Pig heart: left atrium versus left ventricle proteome

Free-wall biopsies of the pig left atrium and left ventricle were compared by label-free LC-MS/MS after high-pH fractionation. Atrial and ventricular myocytes differ in contractile isoforms, ion channels and hormone secretion: atria produce natriuretic peptides and carry the acetylcholine-activated potassium channel.

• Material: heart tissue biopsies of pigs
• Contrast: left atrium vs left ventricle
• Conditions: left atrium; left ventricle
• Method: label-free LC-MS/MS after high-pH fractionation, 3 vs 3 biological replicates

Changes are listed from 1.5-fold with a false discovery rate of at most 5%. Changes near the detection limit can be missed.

Of 4782 proteins tested, 50 were higher and 35 lower in “left atrium” than in “left ventricle”.

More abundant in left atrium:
gene name	name	fold change	consistent replicates	q
NPPB	Natriuretic peptides B	160-fold	3/3	0.0006
NPPA	natriuretic peptide A	91-fold	3/3	0.0006
CRABP1	Sus scrofa cellular retinoic acid binding protein 1 (LOC100169745), mRNA.	69-fold	3/3	0.003
ATP1A3	ATPase, Na+/K+ transporting, alpha 3 polypeptide	58-fold	3/3	0.0003
KCNJ5	G protein-activated inward rectifier potassium channel 4	35-fold	3/3	0.004
PLCB1	Uncharacterized protein	34-fold	3/3	0.0003
RABGAP1L	Uncharacterized protein	27-fold	3/3	0.0003
PRKAG2	protein kinase, AMP-activated, gamma 2 non-catalytic subunit	21-fold	2/2	0.03
ENSSSCG00000030999	myosin, heavy chain 6, cardiac muscle, alpha	17-fold	3/3	0.01
PAM	peptidylglycine alpha-amidating monooxygenase	15-fold	3/3	0.01
GPC4	glypican 4	14-fold	3/3	0.003
FABP7	fatty acid binding protein 7, brain	12-fold	3/3	0.01
GLB1		10-fold	3/3	0.02
SULF2	Uncharacterized protein	8.4-fold	3/3	0.004
MYL4	Myosin light chain 4	7.5-fold	3/3	0.007
ATP6V0A1	Uncharacterized protein	7.1-fold	3/3	0.04
MYL7	Myosin regulatory light chain 2, atrial isoform	6.9-fold	3/3	0.002
PROCR	protein C receptor, endothelial	6.5-fold	3/3	0.02
BGN	biglycan	6.2-fold	3/3	0.01
PAK1	p21 protein (Cdc42/Rac)-activated kinase 1	6.2-fold	3/3	0.01
ENSSSCG00000021621	regulator of G-protein signaling 6	6.1-fold	3/3	0.04
KRT8	keratin 8	5.1-fold	3/3	0.02
AHCTF1	AT hook containing transcription factor 1	5-fold	3/3	0.05
SCN5A	sodium channel, voltage-gated, type V, alpha subunit	4.8-fold	3/3	0.02
COL14A1	collagen, type XIV, alpha 1	4.8-fold	3/3	0.002
MYO5A	Uncharacterized protein	4.8-fold	3/3	0.04
CEND1	Cell cycle exit and neuronal differentiation protein 1	4.7-fold	3/3	0.03
FKBP11	FK506 binding protein 11, 19 kDa	4.6-fold	3/3	0.01
ENSSSCG00000009721	Uncharacterized protein	4.4-fold	3/3	0.05
PPP3CA		4.2-fold	3/3	0.007
ENSSSCG00000024308		3.9-fold	3/3	0.01
AEBP1	Uncharacterized protein	3.8-fold	3/3	0.01
ANO10	Anoctamin	3.8-fold	3/3	0.04
TECRL	trans-2,3-enoyl-CoA reductase-like	3.8-fold	3/3	0.05
FBLN5	fibulin 5	3.6-fold	3/3	0.02
VCAN	Sus scrofa versican (VCAN), mRNA.	3.5-fold	3/3	0.02
SMPDL3B	sphingomyelin phosphodiesterase, acid-like 3B	3.4-fold	3/3	0.03
HEXB	Sus scrofa hexosaminidase B (beta polypeptide) (HEXB), mRNA.	3.4-fold	3/3	0.03
ABI3BP	ABI family, member 3 (NESH) binding protein	3.3-fold	3/3	0.03
FBP1	fructose-1,6-bisphosphatase 1	3.3-fold	3/3	0.02
ASAH1	N-acylsphingosine amidohydrolase (acid ceramidase) 1	3.1-fold	3/3	0.03
AASS	aminoadipate-semialdehyde synthase	2.9-fold	3/3	0.01
ENSSSCG00000002780	tubulin polymerization-promoting protein family member 3	2.9-fold	3/3	0.02
NES	Uncharacterized protein	2.8-fold	3/3	0.04
ENSSSCG00000025688	cytochrome c oxidase subunit VIa polypeptide 2	2.7-fold	3/3	0.05
SLC25A22	solute carrier family 25 (mitochondrial carrier: glutamate), member 22	2.6-fold	3/3	0.05
TOMM20	translocase of outer mitochondrial membrane 20 homolog (yeast)	2.6-fold	3/3	0.03
PRELP	proline/arginine-rich end leucine-rich repeat protein	2.6-fold	3/3	0.04
DCN	Sus scrofa decorin (DCN), mRNA.	2.5-fold	3/3	0.04
MAP1B	microtubule-associated protein 1B	2.3-fold	3/3	0.03

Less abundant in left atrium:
gene	name	fold change	consistent replicates	q
MAP3K5	Uncharacterized protein	26-fold	3/3	0.003
MLC2V	Sus scrofa myosin light chain 2V (MLC2V), mRNA.	21-fold	3/3	0.0006
TUBA8		19-fold	3/3	0.01
PDIA2	protein disulfide isomerase family A, member 2	16-fold	3/3	0.002
PFKFB2	6-phosphofructo-2-kinase/fructose-2,6-biphosphatase 2	14-fold	3/3	0.002
GLUL	Sus scrofa glutamate-ammonia ligase (GLUL), mRNA.	12-fold	3/3	0.02
HSPB6	heat shock protein, alpha-crystallin-related, B6	9.8-fold	3/3	0.001
SMYD2	SET and MYND domain containing 2	8.1-fold	2/2	0.01
PDLIM1		6.9-fold	3/3	0.002
FABP3	Uncharacterized protein	6.6-fold	3/3	0.02
TINAGL1	tubulointerstitial nephritis antigen-like 1	6.2-fold	3/3	0.01
HOMER2	homer homolog 2 (Drosophila)	6-fold	3/3	0.05
MAPT	microtubule-associated protein tau	5.6-fold	3/3	0.005
AHCYL2	adenosylhomocysteinase-like 2	5.5-fold	3/3	0.007
CYB5R1	cytochrome b5 reductase 1	4.7-fold	3/3	0.007
DNMT1	DNA (cytosine-5-)-methyltransferase 1	4.5-fold	3/3	0.02
MYL1	myosin light chain 1/3, skeletal muscle isoform	4.4-fold	3/3	0.05
DHRS4	Sus scrofa dehydrogenase/reductase (SDR family) member 4 (DHRS4), mRNA.	4.3-fold	3/3	0.004
CKMT2	Sus scrofa creatine kinase, mitochondrial 2 (sarcomeric) (CKMT2), nuclear gene encoding mitochondrial protein, mRNA.	4.1-fold	3/3	0.007
EPHX2	epoxide hydrolase 2, cytoplasmic	4.1-fold	3/3	0.02
MYL3	myosin, light chain 3, alkali	3.9-fold	3/3	0.01
BDH1	Uncharacterized protein	3.9-fold	3/3	0.03
ENSSSCP00000011541	mitochondrial amidoxime reducing component 2	3.7-fold	3/3	0.01
HAPLN3	hyaluronan and proteoglycan link protein 3	3.7-fold	3/3	0.02
XIRP1	xin actin-binding repeat containing 1	3.5-fold	3/3	0.01
ACO1	aconitase 1, soluble	3.4-fold	3/3	0.01
SERPINB2	serpin peptidase inhibitor, clade B (ovalbumin), member 2	3.3-fold	3/3	0.03
SH3KBP1	SH3-domain kinase binding protein 1	3.3-fold	3/3	0.03
ALCAM	activated leukocyte cell adhesion molecule	3.1-fold	3/3	0.02
DYSF		2.9-fold	3/3	0.03
LMCD1	Sus scrofa LIM and cysteine-rich domains 1 (LMCD1), mRNA.	2.9-fold	3/3	0.05
LRRC20	leucine rich repeat containing 20	2.9-fold	3/3	0.04
MACROD1	Sus scrofa MACRO domain containing 1 (MACROD1), mRNA.	2.8-fold	3/3	0.04
ADHFE1	alcohol dehydrogenase, iron containing, 1	2.3-fold	3/3	0.04
OPTN	Sus scrofa optineurin (OPTN), mRNA.	2.2-fold	3/3	0.05

The natriuretic peptides NPPA and NPPB, the atrial light chains MYL4 and MYL7, and KCNJ5, a subunit of the acetylcholine-activated potassium channel, are higher in the atrium. The ventricular light chains MLC2V and MYL3 and the small heat shock protein HSPB6 are higher in the ventricle.